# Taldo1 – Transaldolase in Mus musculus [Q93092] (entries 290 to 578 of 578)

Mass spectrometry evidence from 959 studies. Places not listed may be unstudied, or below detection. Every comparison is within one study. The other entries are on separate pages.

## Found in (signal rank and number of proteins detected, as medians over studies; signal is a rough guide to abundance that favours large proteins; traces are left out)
- forepaw | rank 510 of 3500 (1 study)
- circle of Willis | rank 550 of 4000 (1 study)
- aortic arch | rank 360 of 1700 (3 studies, 230 to 490)
- lung tumor-derived cells | rank 390 of 1800 (1 study)
- mIMCD-3 cells | rank 650 of 5100 (2 studies, 460 to 840)
- Neuro-2a cells | rank 660 of 5200 (4 studies, 380 to 1100)
- intestinal juice | rank 180 of 360 (1 study)
- heart infarct border zone | rank 500 of 2900 (1 study)
- urine | rank 340 of 1300 (2 studies, 220 to 460)
- ascites | rank 360 of 1500 (2 studies, 340 to 380)
- heart | rank 570 of 3400 (36 studies, middle half 460 to 730)
- skeletal muscle | rank 530 of 3000 (18 studies, middle half 300 to 740)
- 3T3-L1 adipocytes | rank 530 of 3000 (1 study)
- nucleus accumbens | rank 410 of 1700 (4 studies, 320 to 530)
- hippocampal neurons | rank 870 of 7300 (2 studies, 630 to 1100)
- primary hepatocytes | rank 720 of 4900 (2 studies, 420 to 1000)
- superior mesenteric artery | rank 510 of 2400 (1 study)
- round spermatids | rank 800 of 6100 (2 studies, 500 to 1100)
- lymph node fibroblastic reticular cells | rank 540 of 2800 (1 study)
- tail tendon | rank 500 of 2300 (1 study)
- C2C12 myotubes | rank 650 of 3700 (4 studies, 300 to 960)
- pancreatic beta cells | rank 560 of 2700 (2 studies, 390 to 730)
- cortex | rank 620 of 3400 (4 studies, 460 to 660)
- activated T cells | rank 510 of 2300 (1 study)
- gastric epithelial cells | rank 720 of 4400 (1 study)
- PMJ2-R cells | rank 210 of 370 (1 study)
- embryo | rank 800 of 5400 (2 studies, 300 to 1300)
- MC3T3 cells | rank 250 of 480 (1 study)
- heart left ventricle | rank 570 of 2500 (8 studies, middle half 390 to 650)
- extensor digitorum longus muscle | rank 680 of 3400 (2 studies, 390 to 980)
- medial prefrontal cortex | rank 590 of 2400 (1 study)
- motor cortex | rank 540 of 2100 (1 study)
- neural progenitor cells | rank 590 of 2400 (3 studies, 180 to 620)
- hippocampal slice culture | rank 510 of 1800 (1 study)
- pulmonary artery smooth muscle cells | rank 580 of 2200 (1 study)
- caudate putamen | rank 480 of 1500 (1 study)
- gastrocnemius muscle | rank 690 of 3100 (6 studies, 400 to 930)
- medial forebrain bundle | rank 490 of 1500 (1 study)
- dendritic cells | rank 300 of 560 (1 study)
- pericytes | rank 920 of 5000 (1 study)
- aortic root | rank 640 of 2400 (1 study)
- ventral mesencephalon | rank 500 of 1500 (1 study)
- KP-1 cells | rank 810 of 3600 (1 study)
- dentate gyrus | rank 830 of 3800 (2 studies, 800 to 860)
- 2-cell embryo | rank 640 of 2200 (1 study)
- quadriceps muscle | rank 760 of 3100 (3 studies, 560 to 920)
- mixed forebrain culture | rank 790 of 3300 (1 study)
- blood serum | rank 360 of 680 (2 studies, 230 to 490)
- 8-cell embryo | rank 680 of 2400 (3 studies, 540 to 1000)
- late 2-cell embryo | rank 1000 of 5200 (2 studies, 920 to 1100)
- intestinal crypts | rank 870 of 3800 (2 studies, 260 to 1500)
- late 1-cell embryo | rank 1000 of 5200 (2 studies, 950 to 1100)
- tibialis anterior muscle | rank 650 of 1900 (4 studies, 440 to 980)
- cerebrospinal fluid | rank 640 of 1800 (5 studies, 380 to 950)
- hepatoma cells | rank 1400 of 8600 (1 study)
- middle cerebral artery | rank 500 of 1100 (1 study)
- cardiomyocytes | rank 640 of 1800 (3 studies, 480 to 1000)
- Pfa1 embryonic fibroblasts | rank 690 of 1900 (1 study)
- morula | rank 780 of 2400 (4 studies, 520 to 970)
- MII oocytes | rank 1200 of 5200 (3 studies, 920 to 1300)
- mammary xenograft tumor (Homo sapiens with Mus musculus) | rank 1500 of 8100 (1 study)
- Purkinje cells | rank 870 of 2600 (1 study)
- feces (microbial community with Mus musculus) | rank 460 of 750 (1 study)
- pancreatic ductal adenocarcinoma xenograft (Homo sapiens with Mus musculus) | rank 920 of 2800 (1 study)
- triceps brachii muscle | rank 800 of 2000 (1 study)
- oocytes | rank 1100 of 3600 (4 studies, 170 to 1200)
- blood plasma | rank 590 of 1100 (5 studies, 450 to 690)
- cecal contents (microbial community with Mus musculus) | rank 790 of 1800 (1 study)
- 4-cell embryo | rank 860 of 2000 (3 studies, 490 to 1000)
- full-grown oocytes | rank 1100 of 3200 (2 studies, 1000 to 1100)
- hepatocellular carcinoma tumor | rank 640 of 1100 (1 study)
- 1-cell embryo | rank 1000 of 2500 (1 study)
- sperm | rank 1300 of 4200 (3 studies)
- small mesenteric artery | rank 710 of 1100 (1 study)
- muscle satellite cells | rank 1200 of 2700 (1 study)
- hippocampal graft (Homo sapiens with Mus musculus) | rank 2200 of 7600 (1 study)
- skeletal muscle fibers | rank 1000 of 1700 (2 studies, 780 to 1200)
- cecal submucosal edema | rank 1300 of 2100 (1 study)
- cerebral microvessels | rank 1400 of 2300 (1 study)

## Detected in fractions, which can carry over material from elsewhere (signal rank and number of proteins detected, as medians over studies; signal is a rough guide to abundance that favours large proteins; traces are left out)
- bone marrow-derived macrophages, culture medium | rank 21 of 1200 (1 study)
- bone marrow, cytoplasm | rank 59 of 7300 (1 study)
- bone marrow c-Kit+ cells, culture medium | rank 23 of 1000 (1 study)
- small intestinal epithelial cells, cytosol | rank 52 of 4900 (1 study)
- gonadal white adipocytes, culture medium | rank 71 of 6900 (1 study)
- mesothelial cells, cytosol | rank 67 of 4200 (1 study)
- retina outer nuclear layer, outer nuclear layer | rank 60 of 3200 (1 study)
- brain microvessels, microvascular fragments | rank 100 of 9100 (1 study)
- Renca cells, extracellular vesicles | rank 36 of 840 (1 study)
- bone marrow neutrophils, neutrophil extracellular traps | rank 86 of 4600 (1 study)
- bone marrow neutrophils, neutrophil extracellular traps (Mus musculus with SFTS virus) | rank 95 of 4200 (1 study)
- retina photoreceptor segments, photoreceptor segments | rank 90 of 3000 (1 study)
- liver, post-nuclear supernatant | rank 100 of 3800 (1 study)
- hepatic stellate cells, cytosol | rank 100 of 3100 (1 study)
- hepatocytes, culture medium | rank 69 of 1400 (1 study)
- cortical cultures, culture medium (Mus musculus with Human alphaherpesvirus 1) | rank 99 of 2600 (1 study)
- cortical cultures, culture medium | rank 100 of 2500 (1 study)
- primary neurons, culture medium | rank 50 of 470 (1 study)
- mast cell intracellular traps, secretome | rank 52 of 440 (1 study)
- dental epithelium, nucleus | rank 110 of 2000 (1 study)
- cancer-associated fibroblasts, culture medium | rank 150 of 3400 (1 study)
- MH-S cells, extracellular vesicles | rank 160 of 4300 (1 study)
- cerebral cortex, cytosol | rank 240 of 8200 (1 study)
- mast cells, secretome | rank 53 of 340 (1 study)
- astrocytes, culture medium | rank 170 of 3400 (1 study)
- hippocampus, cytosol | rank 260 of 7800 (1 study)
- RAW264.7 cells, culture medium | rank 77 of 680 (1 study)
- bone marrow, membranes | rank 280 of 8500 (1 study)
- embryonic fibroblasts, cytoplasm | rank 140 of 2000 (1 study)
- cytotoxic T cells, culture medium | rank 99 of 1000 (1 study)
- embryonic stem cells, cytosol | rank 180 of 3300 (1 study)
- lung, soluble fraction | rank 150 of 1900 (1 study)
- fibroblasts, culture medium | rank 160 of 1900 (2 studies, 150 to 160)
- spleen macrophages, culture medium | rank 62 of 280 (1 study)
- lung, insoluble fraction | rank 170 of 2000 (1 study)
- small intestine, extracellular vesicles | rank 110 of 900 (1 study)
- MIN6 cells, culture medium | rank 130 of 1100 (1 study)
- MC38 cells, culture medium | rank 160 of 1800 (1 study)
- C2C12 cells, cytoplasm | rank 340 of 6900 (1 study)
- stem cells, chromatin | rank 280 of 4300 (1 study)
- brain endothelial cells, culture medium | rank 200 of 2000 (1 study)
- hippocampus, soluble fraction | rank 180 of 1500 (1 study)
- testis, 80S ribosomes | rank 180 of 1400 (1 study)
- gastrocnemius muscle, soluble fraction | rank 330 of 4300 (1 study)
- heart left ventricle, soluble fraction | rank 310 of 3800 (1 study)
- iKras PDAC cells, OOPS organic phase | rank 260 of 2600 (1 study)
- Melan-a cells, culture medium | rank 150 of 850 (1 study)
- intestinal organoids, mitochondria | rank 280 of 2700 (1 study)
- liver, cytoplasm | rank 460 of 6600 (1 study)
- SCLC cells, extracellular vesicles | rank 270 of 2300 (1 study)
- embryonic fibroblasts, culture medium | rank 270 of 2300 (2 studies, 230 to 310)
- pancreas, soluble fraction | rank 360 of 4000 (1 study)
- bone marrow-derived macrophages, extracellular vesicles | rank 170 of 830 (1 study)
- liver, extracellular vesicles | rank 220 of 1400 (1 study)
- Tm1 cells, culture medium | rank 190 of 940 (1 study)
- 9091 pancreatic cancer cells, culture medium | rank 320 of 2700 (1 study)
- skeletal muscle, cytosol | rank 250 of 1500 (1 study)
- embryonic fibroblasts, membranes | rank 390 of 3700 (1 study)
- dental epithelium, cytoplasm | rank 190 of 790 (1 study)
- 8661 pancreatic cancer cells, culture medium | rank 350 of 2600 (1 study)
- T-cell blasts, exosomes | rank 390 of 3100 (1 study)
- cytotoxic T cells, extracellular vesicles | rank 280 of 1500 (1 study)
- brown adipose tissue, mitochondria | rank 280 of 1500 (3 studies, 170 to 660)
- embryonic stem cells, nucleus | rank 480 of 4200 (1 study)
- frontal cortex, synaptosomes | rank 420 of 3000 (1 study)
- primary myoblasts, cytoplasm | rank 470 of 3800 (1 study)
- cortical neuron soma, soma | rank 600 of 5800 (1 study)
- liver, membranes | rank 470 of 3500 (1 study)
- C2C12 myotubes, culture medium | rank 280 of 1200 (1 study)
- pancreatic cancer cells, culture medium | rank 420 of 2800 (1 study)
- brain endothelial cells, extracellular vesicles | rank 570 of 4900 (1 study)
- brain, synaptosomes | rank 360 of 1800 (1 study)
- brain, extracellular vesicles | rank 390 of 2100 (1 study)
- lung, extracellular vesicles | rank 520 of 3600 (1 study)
- striatum, synaptosomes | rank 780 of 7800 (1 study)
- early differentiated embryonic stem cells, chromatin | rank 590 of 4200 (1 study)
- primary hepatocytes, culture medium | rank 490 of 2900 (1 study)
- reprogrammed hepatocytes, culture medium | rank 380 of 1700 (1 study)
- embryonic stem cells, chromatin | rank 770 of 5700 (2 studies, 660 to 880)
- inferior colliculus, synaptosome-enriched P2 fraction | rank 700 of 4700 (1 study)
- heart, decellularized extracellular matrix | rank 560 of 2600 (1 study)
- brain and spinal cord, myelin | rank 730 of 4400 (1 study)
- cerebral cortex, synaptosomes | rank 890 of 6400 (2 studies, 520 to 1300)
- spinal cord, insoluble fraction | rank 690 of 3800 (1 study)
- brain, synaptic vesicles | rank 630 of 3100 (1 study)
- cortical neuron neurites, neurites | rank 790 of 4500 (1 study)
- striatum, synaptic membranes | rank 580 of 2400 (1 study)
- primary hepatocytes, insoluble fraction | rank 580 of 2200 (1 study)
- striatum synaptosomes, synaptosomes | rank 630 of 2500 (1 study)
- retina, membranes | rank 820 of 4200 (1 study)
- small intestinal epithelial cells, membranes | rank 1000 of 6400 (1 study)
- epiblast stem cells, chromatin | rank 850 of 4000 (1 study)
- hippocampus, synaptosomes | rank 980 of 4900 (4 studies, 510 to 1300)
- mesothelial cells, membranes | rank 1100 of 6000 (1 study)
- brain, membranes | rank 870 of 3400 (3 studies, 150 to 1200)
- hepatic stellate cells, membranes | rank 960 of 3900 (1 study)
- GT1-7 cells, mitochondria | rank 920 of 3400 (1 study)
- T-cell blasts, T-cell immunological synaptosomes | rank 930 of 3300 (1 study)
- brain, nucleus | rank 900 of 3100 (1 study)
- skeletal muscle, soluble fraction | rank 920 of 3100 (1 study)
- E0771 LM2 cells, plasma membrane | rank 1000 of 3300 (1 study)
- brain, synaptoneurosomes | rank 1200 of 4300 (1 study)
- cerebral cortex, synaptoneurosomes | rank 1400 of 5500 (2 studies, 570 to 2300)
- C2C12 cells, nucleus | rank 1500 of 5800 (1 study)
- heart, membranes | rank 1400 of 4900 (1 study)
- kidney, nuclear extract | rank 2000 of 7200 (1 study)

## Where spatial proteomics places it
- cytosol | kidney, liver, tibialis anterior muscle, RAW264.7 cells

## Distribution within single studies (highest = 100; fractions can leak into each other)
- blastocyst 100, morula 21, metaphase II oocytes 21
- spleen 100, kidney 65, liver 61, skeletal muscle 56, down to telencephalon 45
- lung 100, spleen 79, thymus 62, kidney 12
- blastocyst 100, morula 63, 8-cell embryo 51, 4-cell embryo 50, down to MII oocytes 44
- tendon 100, muscle-tendon junction 49, skeletal muscle 43
- microglia 100, cultured microglia 70, BV-2 cells 20
- kidney 100, liver 73, brain 51
- bone marrow 100, spleen 97, gonadal adipose tissue 95, subcutaneous white adipose tissue 86, down to heart 37
- sciatic nerve 100, dorsal root ganglion 87, dorsal spinal cord 70, paw skin 48
- fractions of neural stem cells: cytosol 100, whole 46, nucleus 4
- fractions of 4T1 cells: large extracellular vesicles 100, 2800 g pellet 78, blebbisomes 48, motile vesicles 32, down to small extracellular vesicles 31

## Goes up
- trametinib plus nintedanib (3 days) vs untreated — secreted proteins in concentrated culture supernatant of mouse 9091 pancreatic cancer cells — 2.6x (n=3)
- trametinib plus nintedanib (7 days) vs untreated — secreted proteins in concentrated culture supernatant of mouse 9091 pancreatic cancer cells — 2.5x (n=3)
- midostaurin (100 nM, 24 h) vs untreated — subcellular fractions of mouse Ba/F3 cells expressing FLT3-ITD in the juxtamembrane domain — 1.8x (n=3)
- blastocyst vs full-grown oocyte — blastocysts from C57BL/6J female x PWK/PhJ male mice, cultured in vitro from 8-cell embryos vs full-grown oocytes of C57BL/6J female mice — 8.6x (n=2)
- 12 days after Trypanosoma brucei brucei infection vs before infection, in haptoglobin-knockout mice — blood plasma of haptoglobin-knockout mice — 2x (n=3)
- repetitive mild closed head injury with vehicle vs naive uninjured — brain of adult male C57BL/6 mice — 1.7x (n=4)
- LPS (48 h) vs unchallenged, wild type mice — bronchoalveolar lavage fluid of mice — 2x
- LPS (48 h) vs unchallenged, mannose receptor knockout mice — bronchoalveolar lavage fluid of mice — 2.1x
- unstable plaque vs healthy plaque-free artery — carotid artery and aortic vessel segments of ApoE-/- C57BL/6J mice on a high-fat diet after tandem stenosis surgery — 1.6x (n=8)
- ZNG1 mutant vs wild type, both with Beng50 — cultured mouse cells with mutant ZNG1 vs cultured mouse cells with wild-type ZNG1 — 1.5x (n=4)
- 4 weeks high-fat diet then 4 weeks chow vs 8 weeks regular chow — epididymal visceral white adipose tissue of mice — 2.1x (n=5)
- medium from Atg7 knockout adipocytes vs medium from wild type adipocytes, both on high-fat diet — medium conditioned for 24 h by gonadal white adipose tissue adipocytes from high-fat-diet-fed mice — 2.6x (n=4)
- heterozygous Chchd10 mutant knock-in vs wild type — heart tissue of mice — 2.5x (n=4)
- day 4 neutrophils vs day 0 progenitors, control cells — neutrophils differentiated from mouse Hoxb8 cells for 4 days vs mouse Hoxb8 cell-derived progenitors, before differentiation — 2.7x (n=3)
- hepatocyte-specific HyD-LIR-Venus expression (Alb-Cre) vs HyD-LIR flox/flox control without Cre — livers of 5-week-old HyD-LIR flox/flox mice — 2x
- hepatocyte-specific Atg7 knockout vs control — cytoplasmic fraction of livers from 3-month-old C57BL/6 mice — 1.5x
- 450 mOsm/l medium vs 350 mOsm/l control, both at 37 °C — quiescent primary lung fibroblasts from mice, grown to confluence in culture — 1.3x (n=2)
- alectinib vs DMSO — mouse lung tumor-derived cells expressing Eml4-Alk variant 1 — 1.7x (n=4)
- day 21 vs day 7 of osteogenic differentiation — matrix vesicles isolated from extracellular matrix of MC3T3-E1 mouse osteoblast cultures — 2.6x (n=3)
- lean-mouse adipocyte EVs (SEC) vs vehicle — SILAC heavy-labelled mouse MIN6 insulinoma cells — 1.6x (n=4)
- 4F mini-oocytes (day 21) vs in vivo fully grown oocytes — oocyte-like cells (mini-oocytes) induced in culture from mouse embryonic stem cells vs fully grown oocytes collected from ovaries of mice — 1.8x (n=3)
- 8F mini-oocytes (day 21) vs in vivo fully grown oocytes — oocyte-like cells (mini-oocytes) induced in culture from mouse embryonic stem cells vs fully grown oocytes collected from ovaries of mice — 3.2x (n=3)
- siRNA knockdown vs negative control siRNA — cultured NG2-positive pericytes from mouse skin — 2.4x (n=3)
- Pkp2 conditional knockout vs control — right ventricle of mice — 1.6x (n=5)
- round spermatids vs late diplotene spermatocytes — sorted male germ cells from mouse testis — 1.7x (n=3)
- cold (5 °C) vs thermoneutral (30 °C), 3 weeks — subcutaneous white adipose tissue of male C57BL/6J mice — 1.9x (n=5)
- corneal abrasion (18 h) vs basal, in Pax6+/- mutant mice — tears of adult male mice — 1.5x (n=5)
- human aromatase overexpression (AROM+) vs wild type — testis of 11-month-old male mice — 2.3x (n=3)
- NHWD870 (4 mg/kg, 3 weeks) vs untreated — testis of six-week-old male C57 mice — 1.7x (n=3)
- HDAC1 knockout vs wild type, under classical Th2 polarisation — in vitro polarised CD4+ T cells from spleen and lymph nodes of mice — 1.5x (n=4)
- 5% protein vs 20% protein diet, both high-carbohydrate, wild type — white adipose tissue of mice — 2.1x (n=4)

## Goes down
- Lactobacillus reuteri lysate vs untreated, day 8 of differentiation — 3T3-L1 adipocytes differentiated in culture — 1.9x (n=4)
- LPS + IL-4 stimulation vs naive — primary B cells from mouse lymph nodes, activated in culture — 2.3x (n=3)
- LPS and IL-4 (24 h) vs naive — CD19+ B cells sorted from lymph nodes of adult C57BL/6 mice — 1.9x (n=3)
- anti-CD40 (40 h) vs naive — B cells purified from lymph nodes of adult C57BL/6 mice — 1.6x (n=3)
- anti-CD40 + IL-4 (40 h) vs naive — B cells purified from lymph nodes of adult C57BL/6 mice — 3.3x (n=3)
- anti-IgM (40 h) vs naive — B cells purified from lymph nodes of adult C57BL/6 mice — 2.9x (n=3)
- anti-IgM + anti-CD40 (40 h) vs naive — B cells purified from lymph nodes of adult C57BL/6 mice — 3.7x (n=3); this study has 2 more such comparisons
- 3 months vs 1 month old, wild type — crude synaptic vesicle fraction from brains of mice — 2.2x (n=3)
- high-fat diet vs normal chow diet — interscapular brown adipose tissue of mice — 1.7x (n=4)
- CD3/CD28 activation for 24 h vs non-stimulated, empty vector — primary CD4+ T cells from mice transduced with an empty vector — 1.6x (n=4)
- CD3/CD28 activation for 48 h vs non-stimulated, empty vector — primary CD4+ T cells from mice transduced with an empty vector — 1.8x (n=4)
- CD3/CD28 stimulation for 48 h vs not stimulated, Foxk1 knockout — CD8+ T cells from wild-type mice — 2.4x (n=4)
- neonatal vs normal-hearing adult — cochleae of male BALB/c mice vs cochleae of adult male BALB/c mice — 2.2x (n=3)
- wild-type C. rodentium-attached cells (6 dpi) vs uninfected — EpCAM+ colonic epithelial cells sorted from distal colon of C57BL/6 mice — 1.6x (n=3)
- CRM12 C. rodentium-attached cells (6 dpi) vs uninfected — EpCAM+ colonic epithelial cells sorted from distal colon of C57BL/6 mice — 2.3x (n=3)
- C. rodentium-attached vs non-attached cells, CRM12 infection at 6 dpi — EpCAM+ colonic epithelial cells sorted from distal colon of C57BL/6 mice — 1.3x (n=3)
- CYLD-deficient vs wild-type, day 3 of reprogramming — mouse embryonic fibroblasts and early iPSC colonies during reprogramming with Yamanaka factors — 2.1x (n=3)
- CYLD-deficient vs wild-type, day 4 of reprogramming — mouse embryonic fibroblasts and early iPSC colonies during reprogramming with Yamanaka factors — 2.8x (n=3)
- AML1-ETO-driven vs MLL-AF9-driven leukemia — leukemia stem cell-enriched GFP+Kit+ bone marrow cells from mice transplanted with LSK cells transduced with an oncogene — 1.6x (n=4)
- MYC-driven hepatocellular carcinoma (MYC on) vs normal liver (MYC off) — liver of LAP-tTA/tetO-MYC mice — 4.5x (n=9)
- Ba-EVs (periodontitis model) vs control EVs — extracellular vesicles from mouse macrophage cultures — 1.7x (n=3)
- 24 h activation with anti-CD3/CD28 vs resting, young mice — naive CD4+ T cells purified from spleens of mice — 2.1x (n=3)
- postnatal day 5 vs day 2 — oocytes isolated from mouse ovaries — 2.2x (n=6)
- postnatal day 10 vs day 5 — oocytes isolated from mouse ovaries — 1.6x (n=6)
- postnatal day 15 vs day 10 — oocytes isolated from mouse ovaries — 2x (n=6)
- beta-cell Atg7 knockout vs littermate control — islets of Langerhans from young adult mice — 1.3x (n=3)
- DMXAA (4 h) vs DMSO — serum-free conditioned medium of mouse RAW264.7 macrophage cells — 1.5x (n=3)
- rd10 retinal degeneration vs wild type, both dark-reared — retina of dark-reared C57BL/6J mice at about postnatal day 37 — 1.7x (n=4)
- rd10 retinal degeneration vs wild type — retinas of young adult C57BL/6J mice raised in the dark until P28 then in cyclic light — 1.6x (n=6)
- activated (CD11a-positive) vs control (CD11a-negative) CD4+ T cells, in wild-type mice — flow-sorted splenic CD4+ T cells from Plasmodium chabaudi-infected mice at day 6 of infection — 1.7x (n=3)
- activated (CD11a-positive) vs control (CD11a-negative) CD4+ T cells, in P2rx7 knockout mice — flow-sorted splenic CD4+ T cells from Plasmodium chabaudi-infected mice at day 6 of infection — 2.4x (n=3)
- hypoxia vs normoxia, wild type — murine T cells — 1.5x (n=4)

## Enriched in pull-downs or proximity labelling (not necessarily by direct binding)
- TurboID-expressing cells vs untransduced cells, both with biotin and PBS — streptavidin pull-downs of biotinylated proteins from BV-2 mouse microglia expressing TurboID alone vs streptavidin pull-downs of biotinylated proteins from untransduced BV-2 mouse microglia — 2.1x (n=3)
- APEX2-CCNF biotinylation with biotin-phenol vs without biotin-phenol — streptavidin pull-downs from mouse N2a cells stably expressing myc-APEX2-CCNF — 4.6x (n=3)

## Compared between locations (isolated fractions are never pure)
- MoVes vs large EVs — extracellular vesicles from mouse 4T1 breast cancer cells — 3.5x lower (n=3)
- brain capillary fraction vs whole brain lysate — Mus musculus — 3.8x lower (n=4)
- isolated brain endothelial cells vs full brain tissue — Mus musculus — 1.7x higher (n=4)
- GFP-positive interneurons vs GFP-negative cells, both sham — Mus musculus — 1.9x lower (n=6)
- dentate gyrus granule cells vs CA pyramidal cells — Mus musculus — 2.2x higher (n=2)
- kidney vs brain — Mus musculus — 1.4x higher (n=2)
- kidney vs brain — Mus musculus — 1.9x higher (n=2)
- kidney vs liver, ZT4 — Mus musculus nuclear extract — 2x higher (n=3)
- kidney vs liver, ZT7 — Mus musculus nuclear extract — 2.9x higher (n=3)
- liver vs brain — Mus musculus — 1.5x higher (n=2)
- liver vs brain — Mus musculus — 1.4x higher (n=2)
- lung vs kidney — Mus musculus — 7x higher (n=3)
- lung vs liver — Mus musculus membranes — 7.8x lower (n=3)
- lung vs liver, ZT7 — Mus musculus nuclear extract — 2.1x higher (n=3)
- nucleus vs whole cell input — mouse neural stem cells — 11x lower (n=4)
- nucleus vs cytosol — mouse neural stem cells — 25x lower (n=4)
- pDC vs cDC1 — Mus musculus — 1.9x lower (n=4)
- TIS vs parental cell lysate — Mus musculus T-cell blasts — 3.7x lower (n=3)
- exosomes vs parental cell lysate — Mus musculus T-cell blasts — 1.6x higher (n=3)
- exosomes vs parental cell lysate — Mus musculus T-cell blasts — 2x lower (n=3)
- tendon vs central muscle — soleus muscle of mice, dissected into parts — 2x higher (n=4)

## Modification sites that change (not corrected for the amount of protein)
- S205 phosphorylation (Q93092): dexamethasone vs untreated, both insulin-stimulated — mouse 3T3-L1 adipocytes differentiated in culture — 1.7x lower (n=4)
- S205 phosphorylation (Q93092): TNF vs untreated, both insulin-stimulated — mouse 3T3-L1 adipocytes differentiated in culture — 1.6x lower (n=4)
- S205 phosphorylation (Q93092): dexamethasone vs untreated, both unstimulated — mouse 3T3-L1 adipocytes differentiated in culture — 1.7x lower (n=4)
- S205 phosphorylation (Q93092): TNF vs untreated, both unstimulated — mouse 3T3-L1 adipocytes differentiated in culture — 1.7x lower (n=4)
- S237 phosphorylation (Q93092): long-acting glucagon analogue vs vehicle, chow diet — liver of mice — 2x lower (n=4)
- S4 phosphorylation (Q93092): ErbB2 knock-in with ERRα knockout vs wild type — hearts of 15-week-old male FVB mice — 11x lower (n=5)